SYT4 (Synaptotagmin-4), Homo sapiens

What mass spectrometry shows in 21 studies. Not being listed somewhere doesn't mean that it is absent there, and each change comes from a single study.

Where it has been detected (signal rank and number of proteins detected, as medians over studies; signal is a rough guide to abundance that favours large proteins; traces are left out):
- vertebra [rank 1300 of 5700 (1 study)]
- skull [rank 1800 of 5100 (1 study)]
- prostate tumor xenograft [rank 1000 of 1500 (1 study)]
- iPSC-derived midbrain dopaminergic neurons [rank 2300 of 6800 (2 studies, 1400 to 3300)]
- pelvis [rank 2300 of 5400 (1 study)]
- iPSC-derived dopaminergic neurons [rank 3500 of 8800 (1 study)]
- induced neurons [rank 4100 of 7600 (3 studies, 2100 to 5500)]
- white matter [rank 4500 of 6900 (1 study)]
- Ewing sarcoma cells [rank 5000 of 7300 (1 study)]
- iPSC-derived neural cells [rank 5600 of 8300 (1 study)]
- COR-L24 cells [rank 5800 of 8500 (1 study)]

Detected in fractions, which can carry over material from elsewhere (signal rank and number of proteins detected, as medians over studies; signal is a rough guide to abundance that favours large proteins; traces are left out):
- NB-EBC1 cells, plasma membrane [rank 1100 of 5000 (1 study)]
- NGP cells, plasma membrane [rank 1400 of 5500 (1 study)]

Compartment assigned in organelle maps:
- plasma membrane (UniProt gives cytoplasmic vesicle and secretory vesicle) [iNeurons]

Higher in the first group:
- human 22Rv1 prostate cancer cells vs human RWPE-1 benign prostate epithelial cells | 22Rv1 prostate cancer cells vs benign RWPE-1 cells, both in MEM | quantified only in 22Rv1 (n=3)
- 10-week cortical organoids differentiated from human induced pluripotent stem cells vs human induced pluripotent stem cells (UCLiOO017-A-1 line) | cortical organoids (IDMA medium) vs undifferentiated iPSCs | quantified only in IDMA organoid (n=3)
- 10-week cortical organoids differentiated from human induced pluripotent stem cells vs human induced pluripotent stem cells (UCLiOO017-A-1 line) | cortical organoids (BrainPhys medium) vs undifferentiated iPSCs | quantified only in BrainPhys organoid (n=3)
- human neural stem cells differentiated in culture for 14 days vs human neural stem cells in culture | 14 days of differentiation (PBS) vs undifferentiated | quantified only in PBS (n=3)
- human hiPSC-derived Ngn2-induced neurons vs human hiPSCs | Ngn2-induced neurons (18 days) vs hiPSCs | quantified only in iN neurons (n=2)
- human iPSC-derived cells carrying doxycycline-inducible NGN2, cultured feeder-free | day 7 of neuronal induction vs undifferentiated iPSCs | quantified only in Day 7 neurons (n=3)
- human iPSC-derived cells carrying doxycycline-inducible NGN2, cultured feeder-free | day 14 of neuronal induction vs undifferentiated iPSCs | quantified only in Day 14 neurons (n=3)
- human SH-SY5Y neuroblastoma cells | heterozygous USP7 knockout vs wild type, undifferentiated | 2.5× (n=3)
- intact dorsal forebrain-enriched telencephalic organoids grown from human H9 embryonic stem cells | day 90 vs day 60 | 2× (n=3)

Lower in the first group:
- human iPSC-derived (KOLF2.1J) neurons differentiated for 21 days | H1N1 (MOI 5, 5 days) vs mock infection | 1.7× (n=3)
- human iPSC-derived (KOLF2.1J) neurons differentiated for 21 days | HSV-1 (MOI 0.1, 5 days) vs mock infection | 2.6× (n=3)
- human iPSC-derived (KOLF2.1J) neurons differentiated for 21 days | HSV-1 (MOI 1, 5 days) vs mock infection | 4.5× (n=3)
- human Jurkat T cells | activation for 18 h vs unstimulated | 1.8× (n=3)
- human SH-SY5Y neuroblastoma cells | differentiated vs undifferentiated, wild type | quantified only in Undiff WT (n=3)